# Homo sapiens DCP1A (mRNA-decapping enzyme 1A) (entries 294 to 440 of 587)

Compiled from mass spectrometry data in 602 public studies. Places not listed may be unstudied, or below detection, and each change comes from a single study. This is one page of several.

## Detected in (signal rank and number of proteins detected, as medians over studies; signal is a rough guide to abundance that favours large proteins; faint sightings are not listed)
- MCF7 and T47D cells | rank 3900 of 7400 (1 study)
- synovial fibroblasts | rank 3500 of 6000 (1 study)
- BLM cells | rank 4000 of 7700 (1 study)
- GAMG cells | rank 3800 of 7000 (2 studies, 3600 to 4000)
- endothelial cells | rank 3000 of 4300 (1 study)
- Capan-2 cells | rank 3200 of 4900 (1 study)
- organotypic epidermis | rank 3800 of 6700 (1 study)
- intestinal epithelial cell monolayers | rank 3400 of 5500 (1 study)
- ARPE-19 cells | rank 4200 of 8300 (1 study)
- MCF10A cells | rank 4000 of 7300 (4 studies, 2800 to 5600)
- foreskin fibroblasts | rank 4400 of 9000 (1 study)
- T24 cells | rank 4100 of 7700 (2 studies, 3300 to 5000)
- IMR-90 cells | rank 4000 of 7500 (1 study)
- telencephalic organoids | rank 3600 of 5900 (1 study)
- KBM-7 cells | rank 4100 of 7500 (1 study)
- liver sinusoidal endothelial cells | rank 3900 of 6800 (1 study)
- SK-MEL-239 cells | rank 3200 of 4700 (1 study)
- SKOV3-IP1 cells | rank 3800 of 6300 (1 study)
- HPNE cells | rank 3300 of 4900 (1 study)
- glioma stem cells | rank 4400 of 8500 (2 studies, 4000 to 4700)
- OCI-AML2 cells | rank 3700 of 6100 (1 study)
- SK-N-BE(2) cells (Homo sapiens with Human alphaherpesvirus 3) | rank 3600 of 5600 (1 study)
- MEG-01 cells | rank 4100 of 7300 (2 studies, 4000 to 4200)
- NCI-H660 cells | rank 4600 of 9500 (1 study)
- SW1463 cells | rank 4400 of 8600 (1 study)
- PSN1 cells | rank 4600 of 8900 (1 study)
- SKM-1 cells | rank 3700 of 6000 (1 study)
- HPAF-II cells | rank 3400 of 4900 (1 study)
- A549-ACE2 cells (Homo sapiens with Severe acute respiratory syndrome-related coronavirus) | rank 3700 of 5700 (1 study)
- H460 cells | rank 3900 of 6500 (1 study)
- osteoblasts | rank 4100 of 7100 (1 study)
- bronchial epithelial cells (Homo sapiens with Severe acute respiratory syndrome coronavirus 2) | rank 3600 of 5400 (1 study)
- cholangiocytes | rank 4200 of 7500 (1 study)
- lung adenocarcinoma cells | rank 4100 of 7100 (2 studies, 2600 to 5600)
- bone marrow mesenchymal stromal cells | rank 3800 of 5800 (1 study)
- NT2-D1 cells | rank 3500 of 5000 (1 study)
- MD55A3 cells | rank 4300 of 7700 (1 study)
- prostate cancer organoids | rank 4200 of 7100 (1 study)
- Ewing sarcoma xenograft tumors (Homo sapiens with Mus musculus) | rank 3700 of 5600 (1 study)
- LX-2 cells | rank 4200 of 7300 (2 studies, 3700 to 4800)
- BT-549 cells | rank 3900 of 6100 (2 studies, 2600 to 5100)
- neurons | rank 3800 of 5800 (1 study)
- CD8+ CAR-T cells | rank 4000 of 6400 (1 study)
- induced pluripotent stem cells | rank 4400 of 7800 (9 studies, middle half 3400 to 4800)
- bronchial epithelial cells | rank 3700 of 5500 (1 study)
- leukemic stem/progenitor cells | rank 4500 of 7800 (1 study)
- A549 cells (Homo sapiens with Simian adenovirus Y25 with Severe acute respiratory syndrome coronavirus 2) | rank 4000 of 6400 (1 study)
- lung | rank 5000 of 9800 (2 studies, 4600 to 5400)
- HMC3 cells | rank 4600 of 8100 (2 studies, 3800 to 5300)
- iPSC-derived microglia | rank 4200 of 6700 (2 studies, 4000 to 4400)
- A549 cells | rank 4500 of 7700 (12 studies, middle half 4000 to 5200)
- U-87 MG cells | rank 4600 of 7900 (2 studies, 3700 to 5500)
- microglia | rank 4400 of 7200 (1 study)
- SK-MEL-2 cells | rank 4200 of 6600 (1 study)
- SW1990 cells | rank 4300 of 7000 (1 study)
- double-positive cells | rank 3900 of 5800 (1 study)
- A549-hACE2 cells (Homo sapiens with Severe acute respiratory syndrome coronavirus 2) | rank 4300 of 6700 (1 study)
- A549-hACE2 cells | rank 4300 of 6700 (1 study)
- fibroblasts (Homo sapiens with Murine respirovirus) | rank 4500 of 7300 (1 study)
- patient-derived tumoroids | rank 4300 of 6600 (1 study)
- iPSC-derived midbrain dopaminergic neurons | rank 4300 of 6800 (2 studies, 4100 to 4600)
- gastric cancer cell lines | rank 4600 of 7500 (1 study)
- HaCaT cells | rank 5000 of 9000 (2 studies, 3900 to 6100)
- 1BR3-hTERT cells | rank 4500 of 7400 (1 study)
- articular chondrocytes | rank 4500 of 7200 (1 study)
- OECM-1 cells | rank 4300 of 6700 (1 study)
- liver spheroids | rank 4100 of 5900 (1 study)
- OVCAR-3 cells | rank 5000 of 8700 (2 studies, 4500 to 5400)
- placenta barrier model | rank 4500 of 7000 (1 study)
- MelJuSo cells | rank 4400 of 6700 (1 study)
- head and neck squamous cell carcinoma tumor | rank 5200 of 9200 (1 study)
- HFFF-TERT fibroblasts | rank 4500 of 6900 (2 studies, 3500 to 5500)
- HFFF-TERT fibroblasts (Homo sapiens with Vaccinia virus) | rank 4600 of 6900 (2 studies, 3500 to 5600)
- retinal pigment epithelium | rank 4600 of 7100 (1 study)
- trophectoderm-like cells | rank 5100 of 8600 (1 study)
- colon goblet cells | rank 4600 of 6800 (1 study)
- pancreatic tumor | rank 5000 of 8200 (2 studies, 4100 to 5900)
- H441 cells | rank 4900 of 7700 (2 studies, 4800 to 5000)
- MAST109 cells | rank 5400 of 8700 (1 study)
- KCNR cells | rank 5400 of 8700 (1 study)
- OV231 cells | rank 4900 of 7200 (1 study)
- skin organoid epidermis | rank 4800 of 7100 (1 study)
- mammary xenograft tumor (Homo sapiens with Mus musculus) | rank 5200 of 8100 (1 study)
- Mast97 cells | rank 5500 of 8700 (1 study)
- embryoid bodies | rank 5000 of 7200 (1 study)
- Flp-In T-REx 293 cells | rank 5500 of 8300 (1 study)
- iPSC-derived macrophages | rank 6100 of 9100 (1 study)

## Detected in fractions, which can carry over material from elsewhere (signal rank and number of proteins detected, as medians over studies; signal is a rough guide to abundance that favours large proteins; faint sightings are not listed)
- BLaER1 cells, chromatin | rank 1300 of 4800 (1 study)
- HEK293T cells, microsomes | rank 1500 of 6400 (1 study)

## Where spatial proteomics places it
- nucleus | U2OS cells, THP-1 cells

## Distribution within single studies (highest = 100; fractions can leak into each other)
- haematopoietic and lymphoid cancer cell lines 100, endometrium cancer cell lines 74, large intestine cancer cell lines 73, prostate cancer cell lines 71, down to thyroid cancer cells 40
- RKO cells 100, HT-29 cells 85, induced pluripotent stem cells 48
- THP-1 cells 100, Mono-Mac-6 cells 97, MM6 cells 95, RS4;11 cells 92, down to MV4-11 cells 37
- A375 cells 100, SK-MEL-3 cells 98, G-361 cells 68, RPMI-7951 cells 66, down to SK-MEL-1 cells 36
- Jurkat cells 100, HEK293T cells 91, SK-N-AS cells 37, CAL-33 cells 20
- HEK293T cells 100, HCT116 cells 97, U2OS cells 62, RPE1 cells 52
- HuH-6 cells 100, Huh7 cells 96, HuH-1 cells 90, HepG2 cells 88, down to HLF cells 24
- Jurkat cells 100, NCI-H2030 cells 99, LPS141 cells 83, SK-MEL-147 cells 75, down to MCF7 cells 30
- MIA PaCa-2 cells 100, HPAC cells 52, Panc 10.05 cells 48, PANC-1 cells 30, down to AsPC-1 cells 18
- RKO cells 100, HEK293 cells 88, U2OS cells 64, Jurkat cells 56, down to A549 cells 13
- Huh-6 cells 100, Huh7 cells 96, HuH-1 cells 90, HepG2 cells 88, down to HLF cells 24
- fractions of neural stem cells: cytosol 100, whole 86, nucleus 26
- fractions of HEK293T cells: microsomes 100, whole 52, REEP5-positive ER membrane vesicles 52
- fractions of HEK293T cells: microsomes 100, whole 48, SEC61b-positive ER membrane vesicles 47

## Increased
- 22Rv1 prostate cancer cells vs benign RWPE-1 cells, both in MEM, in human 22Rv1 prostate cancer cells vs human RWPE-1 benign prostate epithelial cells: 2.3× (n=3)
- CR-1-31-B (10 nM, 36 h) vs DMSO, in human A375 melanoma cells: 1.7× (n=4)
- CR-1-31-B (10 nM, 36 h) vs DMSO, in BRAF-inhibitor-resistant human A375R melanoma cells selected with PLX4032: 1.6× (n=4)
- PR8 wild-type influenza A virus infection vs mock, in human A549 cells: 2× (n=6)
- NS1 G184R vs NS1 G184 virus (dsRNA-binding mutant, F103/M106 background), in human A549 cells: 2× (n=6)
- nsp15 H235A EndoU mutant vs wild-type SARS-CoV-2 (72 h), in human stem cell-derived lung alveolar type II epithelial cells: quantified only in H235A 72h (n=3)
- nsp15 K290A EndoU mutant vs wild-type SARS-CoV-2 (72 h), in human stem cell-derived lung alveolar type II epithelial cells: quantified only in K290A 72h (n=3)
- SARS-CoV-2 infection (24 h) vs mock, in human Calu-3 cells: 1.6× (n=3)
- 96 h after BCR stimulation vs before stimulation, in primary chronic lymphocytic leukemia B cells from peripheral blood of patients, cultured ex vivo: 1.5× (n=6)
- cortical organoids (BrainPhys medium) vs undifferentiated iPSCs, in 10-week cortical organoids differentiated from human induced pluripotent stem cells vs human induced pluripotent stem cells (UCLiOO017-A-1 line): 1.6× (n=3)
- embryoid bodies vs iPSCs, in embryoid bodies differentiated from human hi12 iPSCs vs human hi12 induced pluripotent stem cells: 1.5× (n=3)
- embryoid body differentiation vs undifferentiated stem cells, in embryoid bodies differentiated from human HS980 embryonic stem cells vs human HS980 embryonic stem cells: 1.3× (n=3)
- USP18 knockout vs wild type, both treated with IFN, in human HAP1 cells: 1.5× (n=3)
- IFNα2a vs untreated, in USP18 knockout, in human HAP1 cells: 3× (n=3)
- heat shock vs control, in crude chromatin fraction of human HEK293 cells: 1.7× (n=3)
- Httex1 72Q vs Httex1 16Q, in urea-soluble insoluble fraction of human HEK293 cells transfected with huntingtin exon 1 constructs: 15× (n=3)
- HCMV infection (48 h) vs mock, in ZAP knockout cells, in human HFF-1 foreskin fibroblasts: 1.7× (n=4)
- MVA infection with cytosine arabinoside (18 h) vs mock-infected, in human HFFF-TERT telomerase-immortalised foreskin fibroblasts: 1.5× (n=2)
- 25 µM mitragynine (24 h) vs DMSO vehicle, in human HT-29 colorectal adenocarcinoma cells: 2× (n=5)
- 50 µM mitragynine (24 h) vs DMSO vehicle, in human HT-29 colorectal adenocarcinoma cells: 1.8× (n=5)
- MERS-CoV infection (24 h) vs mock, in human Huh7 hepatoma cells: 1.5× (n=3)
- induced hepatocytes vs iPSCs, both control, in induced hepatocytes differentiated from human iPSCs in culture vs human induced pluripotent stem cells: 1.6× (n=5)
- Ngn2-induced neurons (18 days) vs hiPSCs, in human hiPSC-derived Ngn2-induced neurons vs human hiPSCs: 2.4× (n=2)
- day 8 vs day 0 of neuronal differentiation, in H9 human embryonic stem cells differentiating into induced neurons by NGN2 induction: 1.3× (n=2)
- day 10 vs day 0 of neuronal differentiation, in H9 human embryonic stem cells differentiating into induced neurons by NGN2 induction: 1.5× (n=2)
- 9 days of differentiation vs undifferentiated iPSCs, in human iPSC-derived NGN2-induced glial-free excitatory neurons (igNeurons) differentiated from iPSCs: 2.3× (n=3)
- day 7 of neuronal induction vs undifferentiated iPSCs, in human iPSC-derived cells carrying doxycycline-inducible NGN2, cultured feeder-free: 2.2× (n=3)
- day 14 of neuronal induction vs undifferentiated iPSCs, in human iPSC-derived cells carrying doxycycline-inducible NGN2, cultured feeder-free: 2.2× (n=3)
- day 7 of neuronal differentiation vs undifferentiated iPSCs, in human KOLF2.1J iPSCs differentiated into neurons in culture: 1.7× (n=5)
- day 10 of neuronal differentiation vs undifferentiated iPSCs, in human KOLF2.1J iPSCs differentiated into neurons in culture: 1.7× (n=5)
- day 14 of neuronal differentiation vs undifferentiated iPSCs, in human KOLF2.1J iPSCs differentiated into neurons in culture: 1.7× (n=5)
- day 5 vs day 0 of doxycycline-induced NGN3 differentiation, in human NGN3-inducible iPSC-derived neurons (NGN3m line) differentiated in culture: 1.9× (n=3)
- day 4 of differentiation vs day 0 iPSCs, in human Ff-I01 iPSCs differentiated into hepatocyte-like cells in 2D culture: 1.4× (n=2)
- chronic BRAF-inhibitor resistant vs parental, both DMSO-treated, in human K029A melanoma cells: 1.4× (n=3)
- hepatocellular carcinoma tumor vs adjacent non-tumor tissue, in liver tissue from patients with hepatocellular carcinoma: 1.8× (n=124)
- LNCaP prostate cancer cells vs benign RWPE-1 cells, both in MEM, in human LNCaP prostate cancer cells vs human RWPE-1 benign prostate epithelial cells: 2× (n=3)
- day 15 of differentiation vs day 0, wild type, in human LUHMES cells differentiated towards neurons in culture: 1.7× (n=3)
- M1 polarization (LPS + IFN-gamma) vs M2 polarization (IL-4 + IL-13), in in vitro polarized macrophages derived from blood monocytes of healthy donors: 2.6× (n=3)
- 5 uM brequinar (7 days) vs DMSO, in human PaTu-8902 pancreatic cancer cells: 1.4× (n=3)
- PC3 prostate cancer cells vs benign RWPE-1 cells, both in MEM, in human PC3 prostate cancer cells vs human RWPE-1 benign prostate epithelial cells: 1.6× (n=3)
- STAU1 knockdown vs control, in human RD embryonal rhabdomyosarcoma cells: 1.7× (n=3)
- 4 days vs 0 min of differentiation, in human pluripotent stem cells differentiating into cerebral organoids: 1.3× (n=4)
- 8 days vs 0 min of differentiation, in human pluripotent stem cells differentiating into cerebral organoids: 1.6× (n=4)